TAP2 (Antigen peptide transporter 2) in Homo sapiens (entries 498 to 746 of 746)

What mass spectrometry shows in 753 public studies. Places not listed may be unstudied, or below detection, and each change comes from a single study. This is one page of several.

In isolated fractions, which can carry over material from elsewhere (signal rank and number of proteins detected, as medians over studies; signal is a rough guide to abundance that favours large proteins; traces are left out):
• THP-1 macrophages, lipid droplets: rank 350 of 1600 (1 study)
• RT4 cells, amyloid fraction: rank 320 of 1300 (1 study)
• EBV B lymphoblastoid cells, cell surface: rank 460 of 2700 (1 study)
• L363 cells, cell surface: rank 490 of 3000 (1 study)
• RPMI 8226 cells, cell surface: rank 530 of 2900 (2 studies, 500 to 560)
• lung adenocarcinoma cell lines, membranes: rank 480 of 2200 (1 study)
• metastatic melanoma tissue, extracellular vesicles: rank 810 of 6000 (1 study)
• HEK293T cells, REEP5-positive ER membrane vesicles: rank 640 of 3700 (1 study)
• P493-6 cells, membranes: rank 560 of 2700 (1 study)
• SHEP21N cells, membranes: rank 650 of 3200 (1 study)
• ARH-77 cells, cell surface: rank 590 of 2500 (1 study)
• SUP-B15 cells, cell surface: rank 620 of 2300 (1 study)
• AMO-1 cells, cell surface: rank 720 of 3000 (2 studies, 480 to 970)
• plasma cells, cell surface: rank 790 of 3500 (1 study)
• SK-BR-3 cells, membranes: rank 690 of 2500 (1 study)
• TOM-1 cells, cell surface: rank 680 of 2300 (1 study)
• N/TERT keratinocytes, cell surface: rank 780 of 2800 (1 study)
• ascites, extracellular vesicles: rank 850 of 2900 (1 study)
• MDA-MB-231 cells, membranes: rank 1100 of 4300 (1 study)
• fibroblasts, organelles (Homo sapiens with Murine respirovirus): rank 1600 of 6700 (1 study)
• A549 cells, early endosomes (Homo sapiens with Influenza A virus): rank 1700 of 7400 (1 study)
• A549 cells, late endosomes (Homo sapiens with Influenza A virus): rank 1800 of 7200 (1 study)
• fibroblasts, organelles: rank 1700 of 6700 (1 study)
• engineered vascular tissue, ECM-enriched extract (guanidine): rank 1900 of 7800 (1 study)

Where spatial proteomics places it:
• endoplasmic reticulum: U2OS cells, Flp-In 293 cells, MRC-5 cells, fibroblasts, liver, HEK293 cells, SGBS adipocytes, THP-1 cells, CFBE41o- cells, A549 cells

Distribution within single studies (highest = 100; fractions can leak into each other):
• upper aerodigestive tract cancer cell lines 100, central nervous system cancer cell lines 86, kidney cancer cell lines 79, breast cancer cell lines 75, down to prostate cancer cell lines 17
• BT-549 cells 100, HCC70 cells 86, HCC1937 cells 42, HCC1187 cells 39, down to SK-BR-3 cells 17
• MDA-MB-157 cells 100, SUM149PT cells 90, BT-20 cells 75, HCC38 cells 56, down to HCC1419 cells 39
• MDA-MB-231 cells 100, MDA-MB-468 cells 92, BT-549 cells 56, HCC1937 cells 55, down to HCC2157 cells 31
• Kupffer cells 100, hepatic stellate cells 36, liver sinusoidal endothelial cells 28, hepatocytes 7
• foreskin fibroblasts 100, induced pluripotent stem cells 23, embryoid bodies 11
• foreskin fibroblasts 100, embryonic stem cells 50, embryoid bodies 43
• EBV B lymphoblastoid cells cell surface 100, SUP-B15 cells cell surface 58, TOM-1 cells cell surface 56, BV-173 cells cell surface 43, down to SEM cells cell surface 9
• KG-1a cells 100, SD-1 cells 99, SET-2 cells 89, EOL-1 cells 70, down to PLB-985 cells 12
• SK-MEL-3 cells 100, RPMI-7951 cells 69, SH-4 cells 35, G-361 cells 24, down to A375 cells 16
• 380 cells 100, CCRF-SB cells 87, MN-60 cells 76, 697 cells 69, down to MOLT-16 cells 6
• NALL-1 cells 100, MHH-CALL-3 cells 70, RCH-ACV cells 67, MOLT-17 cells 65, down to BE-13 cells 3
• SU.86.86 cells 100, KYSE-270 cells 33, TT cells 12, COR-L24 cells 1
• PNT2 cells membranes 100, SK-BR-3 cells membranes 41, Caco-2 cells membranes 6
• HUVEC 100, iPSC-derived endothelial cells 22, induced pluripotent stem cells 13
• fractions of trophectoderm stem cells: nanovesicles 100, whole 16
• CAL-33 cells 100, Jurkat cells 67, SK-N-AS cells 31, HEK293T cells 12
• stromal vascular fraction 100, white adipose tissue 42
• U2OS cells 100, RPE1 cells 96, HCT116 cells 75, HEK293T cells 24
• SNU-387 cells 100, PLC/PRF/5 cells 43, HLF cells 42, HepG2 cells 32, down to Hep3B cells 2
• NCI-H2030 cells 100, NCI-H1975 cells 52, Jurkat cells 51, A431 cells 38, down to K562 cells 7
• SW1990 cells 100, Panc 10.05 cells 41, HPAC cells 19, AsPC-1 cells 13, down to MIA PaCa-2 cells 7
• SNU-387 cells 100, PLC/PRF/5 cells 44, HLF cells 42, PH5CH-LTm cells 38, down to Hep3B cells 2
• GIN8 cells membranes 100, GIN28 cells membranes 68, GIN31 cells membranes 59, astrocytes membranes 37
• gastric tumor tissue immune cells 100, gastric tumor tissue 97, gastric tumor stroma 50
• NOMO-1 cells 100, MOLM-16 cells 39, K562 cells 7
• fractions of HEK293T cells: REEP5-positive ER membrane vesicles 100, microsomes 10, whole 5
• fractions of HEK293T cells: SEC61b-positive ER membrane vesicles 100, microsomes 16, whole 10
• fractions of MDA-MB-231 cells: blebbisomes 100, motile vesicles 67, large extracellular vesicles 51, small extracellular vesicles 5

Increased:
• 6 Gy irradiation (48 h) vs untreated, in PBRM1 knockout cells, in human 1BR3-hTERT immortalized fibroblasts: 1.3× (n=2)
• auranofin vs untreated control, in human A375 melanoma cells: 1.8× (n=3)
• IFNα (500 U/ml, 16 h) vs no IFNα, in V5-EGFP expressing cells, in human A549 cells expressing doxycycline-induced V5-tagged proteins: 5.2× (n=3)
• interferon alpha (500 U/mL, 16 h) vs untreated, in eGFP-expressing cells, in human A549 cells with doxycycline-induced expression of a V5-tagged protein: 3.7× (n=3)
• bleomycin (60 ug/mL, 72 h) vs DMSO control, in human A549 lung adenocarcinoma cells: 1.5× (n=5)
• influenza A virus infection (18 h) vs mock, in human A549 cells: 1.6× (n=3)
• wild-type IFN-beta 10x vs mock, in human A549 lung epithelial cells carrying an ISG15-promoter Renilla reporter (AIR cells): 4.1× (n=3)
• IFN-beta deltaS13 1x vs mock, in human A549 lung epithelial cells carrying an ISG15-promoter Renilla reporter (AIR cells): 3.2× (n=3)
• IFN-beta deltaS13 10x vs mock, in human A549 lung epithelial cells carrying an ISG15-promoter Renilla reporter (AIR cells): 6.2× (n=3)
• IFN-beta deltaS13 vs wild-type IFN-beta, both at 1x dose, in human A549 lung epithelial cells carrying an ISG15-promoter Renilla reporter (AIR cells): 2.1× (n=3)
• 3D culture vs 2D adherent culture, control shGFP cells, in human A673 Ewing sarcoma cells: 1.4× (n=3)
• nsp15 H235A EndoU mutant vs wild-type SARS-CoV-2 (48 h), in human stem cell-derived lung alveolar type II epithelial cells: 3.7× (n=3)
• nsp15 H235A EndoU mutant vs wild-type SARS-CoV-2 (72 h), in human stem cell-derived lung alveolar type II epithelial cells: 6.8× (n=3)
• nsp15 K290A EndoU mutant vs wild-type SARS-CoV-2 (72 h), in human stem cell-derived lung alveolar type II epithelial cells: 8.8× (n=3)
• interferon gamma vs untreated, in cultured human aortic endothelial cells: 10× (n=2)
• Crohn's disease affected area vs control, in ascending colon biopsies from pediatric patients: 5.9× (n=32)
• ulcerative colitis affected area vs control, in ascending colon biopsies from pediatric patients: 3.1× (n=30)
• Crohn's disease affected area vs non-affected area, in ascending colon biopsies from pediatric patients: 2× (n=32)
• osteogenic induction for 14 days vs growth medium (day 0), mock control cells, in human ASC/TERT1 adipose-derived mesenchymal stem cells carrying an empty vector: 2.5× (n=3)
• EBV infection (28 days) vs uninfected, in primary B cells isolated from human peripheral blood and cultured: 1.4× (n=3)
• chronic granulomatous disease vs healthy, in purified blood neutrophil granulocytes from humans: 1.6× (n=5)
• interferon gamma vs untreated, in human blood outgrowth endothelial cells grown in culture: 5.2× (n=3)
• interferon gamma vs untreated, in cultured human brain endothelial cells: 9.2× (n=3)
• TNFa-mix vs untreated, in human Caco-2 cells: 40× (n=6)
• SARS-CoV-2 infection (24 h) vs mock, in human Caco-2 cells: 1.5× (n=3)
• ancestral SARS-CoV-2 (3 days) vs UV-inactivated ancestral virus, in human Calu-3 lung adenocarcinoma cells: 2.6× (n=3)
• ancestral SARS-CoV-2 (3 days) vs not infected, in human Calu-3 lung adenocarcinoma cells: 2.7× (n=3)
• alpha variant SARS-CoV-2 (3 days) vs not infected, in human Calu-3 lung adenocarcinoma cells: 1.9× (n=3)
• ancestral SARS-CoV-2 (7 days) vs UV-inactivated ancestral virus, in human Calu-3 lung adenocarcinoma cells: 2.7× (n=3); this study has 2 more such comparisons
• interferon gamma vs untreated, in cultured human cardiac endothelial cells: 6.7× (n=3)
• 96 h after BCR stimulation vs before stimulation, in primary chronic lymphocytic leukemia B cells from peripheral blood of patients, cultured ex vivo: 2× (n=6)
• primary colorectal cancer tumour vs normal colon tissue, in formalin-fixed paraffin-embedded tissue from colorectal cancer patients: 1.9× (n=16)
• interferon gamma (600 ng/ml, 48 h) vs DMSO vehicle control, in colorectal cancer patient-derived organoid cells expanded in culture: 4.2× (n=3)
• colorectal adenocarcinoma vs matched benign colonic mucosa, in colorectal adenocarcinoma tissue of colorectal cancer patients vs colonic mucosa of colorectal cancer patients: 2.4× (n=15)
• covalent PIN1 inhibitor CL41 vs DMSO, in cultured human cells: 1.4× (n=2)
• covalent PIN1 inhibitor CL71 vs DMSO, in cultured human cells: 1.3× (n=2)
• Torin plus ATR inhibitor vs Torin alone, in cultured human cells (FamC set): 1.3× (n=4)
• Torin plus ATR inhibitor vs Torin alone, in cultured human cells (FamB set): 1.5× (n=4)
• DRESS vs healthy skin, in pan-cytokeratin-positive keratinocytes laser-microdissected from FFPE skin biopsies of people: 3.7× (n=5)
• toxic epidermal necrolysis vs healthy skin, in pan-cytokeratin-positive keratinocytes laser-microdissected from FFPE skin biopsies of people: 5.4× (n=5)
• late basophilic stage vs proerythroblast/early basophilic stage, in FACS-sorted erythroid cells from in vitro differentiation of human CD34+ hematopoietic stem and progenitor cells: 1.5× (n=4)
• active eosinophilic esophagitis vs controls without active disease, in esophageal biopsies from people: 2.8× (n=15)
• HSV-1 infection 36 h vs 0 h, in human gingival fibroblasts cultured in vitro: 2.1× (n=3)
• HSV-1 infection 48 h vs 0 h, in human gingival fibroblasts cultured in vitro: 2.4× (n=3)
• HSV-1 infection 72 h vs 0 h, in human gingival fibroblasts cultured in vitro: 2.8× (n=3)
• YRDC knockdown vs control knockdown, both in high threonine medium, in human GSC456 glioblastoma stem cells: 1.3× (n=4)
• IL-1β vs vehicle control, in human HaCaT keratinocyte cell pellets: 2.2× (n=5)
• USP18 knockout vs wild type, both treated with IFN, in human HAP1 cells: 5.6× (n=3)
• IFNα2a vs untreated, in USP18 knockout, in human HAP1 cells: quantified only in KO + IFN (n=3)
• IFNγ vs untreated, in human HAP1 wild-type cells: 4.3× (n=3)
• chronic heat stress 39 °C for 4 days vs 37 °C, wild type, in human HEK293T cells: 1.7× (n=3)
• HCMV infection (48 h) vs mock, in wild-type cells, in human HFF-1 foreskin fibroblasts: 3.8× (n=4)
• HCMV infection (72 h) vs mock, in wild-type cells, in human HFF-1 foreskin fibroblasts: 3.2× (n=4)
• HCMV infection (48 h) vs mock, in ZAP knockout cells, in human HFF-1 foreskin fibroblasts: 3.5× (n=4)
• HCMV infection (72 h) vs mock, in ZAP knockout cells, in human HFF-1 foreskin fibroblasts: 2.7× (n=4)
• venetoclax-azacitidine resistant subline vs parental, in human HL-60 acute myeloid leukemia cells: 2.1× (n=4)
• miR-940 overexpression vs control pre-miR transfection, in human HT-1080 fibrosarcoma cells: 1.9× (n=4)
• interferon gamma vs untreated, in cultured human umbilical vein endothelial cells: 11× (n=3)
• replicative senescent vs proliferative, both ATP-supplemented, in NP-40-soluble fraction of human IMR90 lung fibroblasts: 1.7× (n=4)
• replicative senescence vs proliferative, in human IMR90 lung fibroblasts: 1.6× (n=4)
• lesional psoriasis skin vs healthy control skin, in laser-microdissected inner epidermis (excluding stratum corneum) of human skin biopsies: 1.7× (n=8)
• JC polyomavirus infection (day 28) vs mock infection, in small extracellular vesicles from the supernatant of human iPSC-derived astrocytes: 1.9× (n=4)
• day 17 of differentiation vs day 0, in human induced pluripotent stem cells differentiated into keratinocytes in culture: 3.6× (n=5)
• IFNγ plus LPS (48 h) vs untreated, in macrophages differentiated from human induced pluripotent stem cells: 66× (n=3)
• IFNγ plus LPS vs IL-4 (48 h), in macrophages differentiated from human induced pluripotent stem cells: 40× (n=3)
• basal-out suspension culture vs Matrigel culture, both in differentiation medium for 6 days, in human jejunal enteroids derived from adult stem cells: 2× (n=4)
• apical-out suspension culture vs Matrigel culture, both in differentiation medium for 6 days, in human jejunal enteroids derived from adult stem cells: 2.4× (n=4)
• CTL019 CAR-T cells (3 days) vs no CAR-T cells, non-targeting control, in human JeKo-1 mantle cell lymphoma cells with CRISPR activation: 5.9× (n=3)
• erdafitinib-resistant vs parental, in human JMSU1 bladder cancer cells: 1.7× (n=3)
• interferon gamma vs untreated, in cultured human kidney endothelial cells: 6.8× (n=3)
• differentiation day 2 (48 h) vs proliferating myoblasts (day -1), in immortalized human KM155C25 skeletal muscle satellite cells: 1.5× (n=3)
• differentiation day 3 (72 h) vs proliferating myoblasts (day -1), in immortalized human KM155C25 skeletal muscle satellite cells: 1.5× (n=3)
• differentiation day 4 (96 h) vs proliferating myoblasts (day -1), in immortalized human KM155C25 skeletal muscle satellite cells: 1.8× (n=3)
• hepatocellular carcinoma tumor vs adjacent non-tumor tissue, in liver tissue from patients with hepatocellular carcinoma: 1.8× (n=124)
• lymphocyte-rich hepatocellular carcinoma vs adjacent normal tissue, in formalin-fixed paraffin-embedded liver tissue from patients with hepatocellular carcinoma: 3.5× (n=13)
• hepatocellular carcinoma tumor vs adjacent non-tumorous liver, in immune cell-depleted cell pellets (tumor, hepatocyte and stromal cells) from liver tissue of patients with hepatocellular carcinoma: 2.4× (n=29)
• autoimmune hepatitis vs metabolic dysfunction-associated steatotic liver disease, in liver tissue of adults: 1.7× (n=15)
• interferon gamma vs untreated, in cultured human liver endothelial cells: 5.5× (n=3)
• compound T (48 h) vs DMSO, in human LNCaP cells: 1.5× (n=3)
• CL1-5 cell line vs CL1-0 cell line, in membrane proteins from human lung adenocarcinoma cell lines: 2× (n=3)
• interferon gamma vs untreated, in cultured human lung endothelial cells: 6.1× (n=3)
• TNF (24 h) vs untreated, in cultured human lung microvascular endothelial cells: 2.3× (n=3)
• M1 macrophages vs monocytes, in monocyte-derived myeloid cells from healthy human blood donors vs monocytes from healthy human blood donors: 5.7× (n=3)
• CDS2 knockout vs control sgRNA, in human MCF7 breast cancer cells: 2.1× (n=4)
• STARD7 shRNA knockdown vs control shRNA, in human MCF7 breast cancer cells: 1.6× (n=3)
• tamoxifen-resistant (TAMR) vs parental, both serum-starved and unstimulated, in human MCF7 breast cancer cells: 2.5× (n=3)
• tamoxifen-resistant (TAMR) cells with 4-hydroxytamoxifen vs parental cells in normal medium, in human MCF7 breast cancer cells: 2.2× (n=3)
• long-term estrogen deprivation vs parental regular medium, in human MCF7 breast cancer cells: 3.7× (n=3)
• IFNγ (250 U/ml, 48 h) vs untreated, in human MD55A3 melanoma cells: 9.4× (n=2)
• cisplatin-resistant vs cisplatin-sensitive, in human MDA-MB-231 triple-negative breast cancer cells: 2× (n=3)
• palbociclib (7 days) vs DMSO, in serum-containing medium, in human MDA-MB-231 breast cancer cells: 2× (n=2)
• palbociclib (7 days) vs DMSO, serum-free medium for the last 24 h, in human MDA-MB-231 breast cancer cells: 1.7× (n=3)
• radioresistant vs parental (radiosensitive), in human MDA-MB-231 triple-negative breast cancer cells: 2.6× (n=3)
• M1 polarization (LPS + IFN-gamma) vs M2 polarization (IL-4 + IL-13), in in vitro polarized macrophages derived from blood monocytes of healthy donors: 3.6× (n=3)
• IGF1 supplementation vs none, day 10 of differentiation, in primary human myotubes differentiated in culture from skeletal muscle myoblasts in serum-free medium: 1.5× (n=4)
• IFN-γ (24 h) vs no IFN-γ, both with negative control siRNA, in human NCI-H1944 lung adenocarcinoma cells: 2.2× (n=3)
• IFN-γ (48 h) vs no IFN-γ, both with negative control siRNA, in human NCI-H1944 lung adenocarcinoma cells: 3.1× (n=3)
• IFN-γ (24 h) vs no IFN-γ, both with PTP4A1 siRNA, in human NCI-H1944 lung adenocarcinoma cells: 2.2× (n=3)
• IFN-γ (48 h) vs no IFN-γ, both with PTP4A1 siRNA, in human NCI-H1944 lung adenocarcinoma cells: 2.7× (n=3)
• re-adherent cells vs spheroids, in human epithelial ovarian cancer cells: 1.4× (n=3)
• 500 nM brequinar (7 days) vs DMSO, in human PaTu-8902 pancreatic cancer cells: 3.1× (n=3)
• 5 uM brequinar (7 days) vs DMSO, in human PaTu-8902 pancreatic cancer cells: 3.3× (n=3)
• 5 uM brequinar (24 h) vs DMSO, in human PaTu-8988T pancreatic cancer cells: 1.3× (n=3)
• PC3 prostate cancer cells vs benign RWPE-1 cells, both in MEM, in human PC3 prostate cancer cells vs human RWPE-1 benign prostate epithelial cells: 2× (n=3)
• day 8 vs day 0 of neuronal induction, 2D culture, in human ReNcell neural stem cells differentiated into neurons: 1.6× (n=2)
• day 18 vs day 0 of neuronal induction, 2D culture, in human ReNcell neural stem cells differentiated into neurons: 2.1× (n=2)
• day 18 vs day 0 of neuronal induction, 3D culture, in human ReNcell neural stem cells differentiated into neurons: 1.7× (n=2)
• palbociclib 6 days vs 2 days, in human RPE1 cells arrested in G1 with palbociclib: 1.3× (n=3)
• palbociclib alone (enlarged) vs palbociclib plus Torin1 for 6 days, in human RPE1 cells arrested in G1 with palbociclib: 1.6× (n=3)
• enlarged cells vs contact-inhibited cells, both in palbociclib for 6 days, in human RPE1 cells arrested in G1 with palbociclib: 1.5× (n=3)
• FT671 vs DMSO, undifferentiated, in human SH-SY5Y neuroblastoma cells: quantified only in Undiff FT671 (n=3)
• differentiation for 10 days vs undifferentiated, wild type, in human SH-SY5Y neuroblastoma cells: 4.6× (n=3)
• 500 nM decitabine vs untreated, in human SKOV3-IP1 ovarian cancer cells: 2× (n=3)
• IFNγ priming vs no priming, both infected with EPEC-0 for 2 h, in human SNU-C5 colorectal cancer cells: 4.7× (n=2)
• IFNγ priming vs no priming, both infected with EPEC-1 for 2 h, in human SNU-C5 colorectal cancer cells: 4.3× (n=2)
• FB23-2 (8 µM, 24 h) vs DMSO, in patient-derived SU-DIPGXIII diffuse midline glioma cells: 1.5× (n=3)
• interferon alpha (10 ng/mL, 16 h) vs untreated, in human THP-1 monocytic cells: 1.8× (n=3)
• 40 nM bis-HTE-dd-cGAMP for 18 h vs untreated, in human THP-1 monocytic cells: 3.2× (n=4)
• PMA-differentiated M0 macrophages vs undifferentiated THP-1 monocytes, in PMA-differentiated human THP-1 macrophages vs human THP-1 cells: 2.1× (n=3)
• M1-like polarization (IFN-gamma + LPS) vs M0 macrophages, in PMA-differentiated human THP-1 macrophages: 4.1× (n=3)
• tRNALeu(TAA) transfection vs no tRNA, both with 100 nM camptothecin, in human TOV-112D ovarian cancer cells treated with transfection reagent: 3.2× (n=3)
• temozolomide for 21 days vs untreated, in human U251 glioblastoma cells under continuous temozolomide treatment: 1.6× (n=5)
• Nutlin-3a (24 h) vs DMSO, in RFX7 knock-out cells, in human U2OS osteosarcoma cells: 1.6× (n=10)
• IFN-γ (24 h) vs untreated control at 24 h, in human U-2 OS osteosarcoma cells: 12× (n=3)
• aging vs control, in human WI-38 fibroblast cells: 2.4×

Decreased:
• 22Rv1 prostate cancer cells vs benign RWPE-1 cells, both in MEM, in human 22Rv1 prostate cancer cells vs human RWPE-1 benign prostate epithelial cells: 3.8× (n=3)
• SARS-CoV-2 infection vs mock, in primary human brain astrocytes cultured from healthy cortical tissue: 1.4× (n=3)
• HIV-1 and SARS-CoV-2 co-infection vs mock, in primary human brain astrocytes cultured from healthy cortical tissue: 1.4× (n=3)
• Torin vs DMSO, in cultured human cells (FamC set): 1.3× (n=4)
• Torin vs DMSO, in cultured human cells (FamB set): 1.4× (n=4)
• embryoid bodies vs iPSCs, in embryoid bodies differentiated from human hi12 iPSCs vs human hi12 induced pluripotent stem cells: 2× (n=3)
• IQGAP1 knockout vs parental, in human HFE145 gastric epithelial cells: quantified only in HFE145 parental (n=4)
• 25 µM mitragynine (24 h) vs DMSO vehicle, in human HT-29 colorectal adenocarcinoma cells: 2× (n=5)
• day 1 vs day 0 of neuronal differentiation, in H9 human embryonic stem cells differentiating into induced neurons by NGN2 induction: 1.3× (n=2)
• day 2 vs day 0 of neuronal differentiation, in H9 human embryonic stem cells differentiating into induced neurons by NGN2 induction: 2× (n=2)
• day 4 vs day 0 of neuronal differentiation, in H9 human embryonic stem cells differentiating into induced neurons by NGN2 induction: 5.6× (n=2)
• day 6 vs day 0 of neuronal differentiation, in H9 human embryonic stem cells differentiating into induced neurons by NGN2 induction: 11× (n=2); this study has 3 more such comparisons
• day 7 of neuronal induction vs undifferentiated iPSCs, in human iPSC-derived cells carrying doxycycline-inducible NGN2, cultured feeder-free: quantified only in iPSC (n=3)
• day 14 of neuronal induction vs undifferentiated iPSCs, in human iPSC-derived cells carrying doxycycline-inducible NGN2, cultured feeder-free: quantified only in iPSC (n=3)
• iPSC 201B7 vs parental dermal fibroblasts, in human induced pluripotent stem cells 201B7 vs human dermal fibroblasts HDF1388 in culture: 4.4× (n=3)
• RNF19B activation vs non-targeting control, both after CTL019 CAR-T cells, in human JeKo-1 mantle cell lymphoma cells with CRISPR activation: 2.2× (n=3)
• chronic BRAF-inhibitor resistant vs parental, both DMSO-treated, in human K029A melanoma cells: 2.1× (n=3)
• LNCaP prostate cancer cells vs benign RWPE-1 cells, both in MEM, in human LNCaP prostate cancer cells vs human RWPE-1 benign prostate epithelial cells: 3.1× (n=3)
• M2a vs M1 polarization, both in 2D culture, in human macrophages cultured on type I collagen: 6.3× (n=2)
• M2a vs M1 polarization, both in 3D collagen gel, in human macrophages cultured on type I collagen: 7.7× (n=2)
• long-term estrogen-deprived (LTED) cells in their own estrogen-free medium vs parental cells in normal medium, in human MCF7 breast cancer cells: quantified only in parental (n=3)
• M2a (M-CSF, then IL-4 and IL-13) vs M1 (GM-CSF, then LPS and IFN-γ), in primary human monocyte-derived macrophages differentiated in vitro from blood CD14+ monocytes: 13× (n=4)
• M2c (M-CSF, then IL-10) vs M1 (GM-CSF, then LPS and IFN-γ), in primary human monocyte-derived macrophages differentiated in vitro from blood CD14+ monocytes: 17× (n=4)
• day 10 vs day 1 of differentiation, without IGF1, in primary human myotubes differentiated in culture from skeletal muscle myoblasts in serum-free medium: 1.7× (n=4)
• reconditioning with whole blood vs decellularized, in tissue-engineered human veins: 1.6× (n=15)

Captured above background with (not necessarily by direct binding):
• V5-FFAR2 pull-down vs V5-EGFP pull-down, both after IFNα, in anti-V5 pull-downs from human A549 cells expressing doxycycline-induced V5-tagged proteins: quantified only in FFAR2 IFN (n=3)
• 3xFLAG-AMBRA1 pull-down vs 3xFLAG alone, in anti-FLAG pull-downs from human BT-12 atypical teratoid rhabdoid tumor cells: 3.8× (n=5)
• unmodified AMANZI A RNA pull-down vs sense control RNA pull-down, in RNA pull-downs from nuclear extract of human cultured cells: quantified only in AMANZI A unmodified (n=3)
• ADAR1 p110 EAA mutant bait vs GFP control bait, interferon treated, in tagged-bait pull-downs from human Flp-In T-REx 293 cells: quantified only in p110 EAA IFN (n=3)
• ADAR1 p150 EAA mutant bait vs GFP control bait, interferon treated, in tagged-bait pull-downs from human Flp-In T-REx 293 cells: quantified only in p150 EAA IFN (n=3)
• CD47 pull-down vs control vector, in anti-HA pull-downs from human glioblastoma cells: 2.2× (n=3)
• wild-type envelope pull-down vs control pull-down, in anti-FLAG pull-downs from human HaCaT keratinocytes expressing FLAG-tagged dengue virus envelope protein: 3.6× (n=3)
• E273T envelope pull-down vs control pull-down, in anti-FLAG pull-downs from human HaCaT keratinocytes expressing FLAG-tagged dengue virus envelope protein: 7.6× (n=3)
• wild-type GCase pull-down vs empty vector control, in anti-FLAG pull-downs from human Flp-In T-REx HEK293 cells inducibly expressing V5-FLAG-tagged GCase or empty vector: 10× (n=2)
• E326K GCase pull-down vs empty vector control, in anti-FLAG pull-downs from human Flp-In T-REx HEK293 cells inducibly expressing V5-FLAG-tagged GCase or empty vector: 11× (n=2)
• L444P GCase pull-down vs empty vector control, in anti-FLAG pull-downs from human Flp-In T-REx HEK293 cells inducibly expressing V5-FLAG-tagged GCase or empty vector: 7.9× (n=2)
• SLC6A8 wild-type pull-down vs GFP alone, in Strep-Tactin pull-downs from human HEK293 Jump-In cells expressing Strep-HA tagged bait: 29× (n=2)
• FLAG-USP19 pull-down vs FLAG-MXRA8 pull-down, in anti-FLAG pull-downs from human HEK293T cells: 2.8× (n=4)
• ER-tag anti-HA IP vs control-tag IP, in human HEK293T cells expressing EMC3-mScarlet epitope-tag constructs: quantified only in ER IP (n=3)
• TurboID-TMEM120A vs TurboID-NES, in streptavidin pull-downs from ER membrane fractions of human HEK293T cells treated with oleic acid: 4.4× (n=3)
• Flag-UBL3 pull-down vs Flag-UBL3 C113/114A mutant pull-down, in anti-FLAG pull-downs from human MDA-MB-231 cells: 5.8× (n=3)
• 673A-Ald probe pull-down vs DMSO no-probe control, in streptavidin pull-downs from human cells with doxycycline-induced NRAS Q61R expression after 14 days of senescence induction: 3.3× (n=4)
• 673A-MA probe pull-down vs DMSO no-probe control, in streptavidin pull-downs from human cells with doxycycline-induced NRAS Q61R expression after 14 days of senescence induction: 9.2× (n=4)
• ZDHHC20(Y181G) vs wild-type ZDHHC20, both labelled with 18-Bz probe, in probe-labelled, click-enriched proteins from human PANC-1 cells overexpressing ZDHHC20: 2.3× (n=4)
• probe 2 vs Navtemadlin alone without probe, in streptavidin-enriched proteins from human SJSA-1 cells photo-crosslinked with clickable probes: quantified only in Probe 2 (n=4)
• OB-b3 probe vs parent compound OB-b alone, in streptavidin-type (NeutrAvidin) enrichment of probe-labelled proteins from human SJSA-1 cells: quantified only in probe (n=4)
• YFP-PML pull-down vs wild-type control pull-down, both untreated, in anti-GFP nanobody pull-downs from nuclear extracts of human U2OS cells: quantified only in YFP-PML untreated (n=4)
• YFP-PML pull-down vs wild-type control pull-down, both treated with 1 uM arsenic for 2 h, in anti-GFP nanobody pull-downs from nuclear extracts of human U2OS cells: quantified only in YFP-PML arsenic (n=4)
• Cav-1 pull-down vs IgG isotype control pull-down, in anti-Cav-1 pull-downs from human XG-21 myeloma cells vs anti-IgG isotype control pull-downs from human XG-21 myeloma cells: quantified only in Cav-1 IP (n=5)

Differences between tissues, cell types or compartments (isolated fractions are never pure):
• primary adipocytes vs stromal vascular fraction, in Homo sapiens: 6.6× lower (n=7)
• membrane/organelle fraction vs cytosol, resting cells, in Homo sapiens CD4+ T cells: 3.3× higher (n=3)
• CD8+ T cells vs B cells, in Homo sapiens: 2.2× higher (n=4)
• isolated cerebral vessels vs bulk cortical tissue, in cortical brain tissue of healthy adult humans: 16× higher (n=4)
• cultured fibroblasts vs cultured keratinocytes, in Homo sapiens: 2.5× lower (n=5)
• FOXJ1-positive vs FOXJ1-negative epithelium, in laser-microdissected epithelial cells from human fallopian tube lesions and high-grade serous carcinoma: 1.6× lower (n=25)
• fibroblastic foci vs IPF alveoli, in laser-capture microdissected formalin-fixed lung tissue from humans: 5.5× lower (n=12)
• fibroblasts vs iPSCs, in Homo sapiens: 4.5× higher (n=3)
• foreskin fibroblasts vs H9 embryonic stem cells, in Homo sapiens: 2× higher (n=3)
• tumor cell regions vs cancer-associated fibroblast regions, in Homo sapiens: 1.8× higher (n=3)
• microsomes vs cell lysate, in human HEK293T cells expressing cleavable epitope-tagged REEP5: 2× higher (n=3)
• hepatic stellate cells vs hepatocytes, in Homo sapiens: 4.5× higher (n=3)
• HUVECs vs iPSCs, in Homo sapiens: 6.8× higher (n=3)
• KURAMOCHI vs CAOV3 cells, in Homo sapiens: 16× lower (n=6)
• MoVes vs small EVs, in extracellular vesicles from human MDA-MB-231 breast cancer cells: 15× higher (n=3)
• monocytes vs CD8+ T cells, in Homo sapiens: 2.8× lower (n=4)
• stroma vs tumor epithelium, in Homo sapiens: 2.5× lower (n=15)
• RS4;11 B-ALL cells vs EBV B lymphoblastoid cells, in Homo sapiens cell surface: 6.3× lower (n=3)
• extruded nanovesicles vs whole cell lysate, in Homo sapiens trophectoderm stem cells: 4.9× higher (n=5)
• whole adipose tissue vs stromal vascular fraction, in Homo sapiens: 2.3× lower (n=7)

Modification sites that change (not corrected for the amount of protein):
• K245 ubiquitination (GlyGly-Lys) (Q03519): SARS-CoV-2 infection (24 h) vs mock, in human A549-ACE2 cells: 2.6× lower (n=4)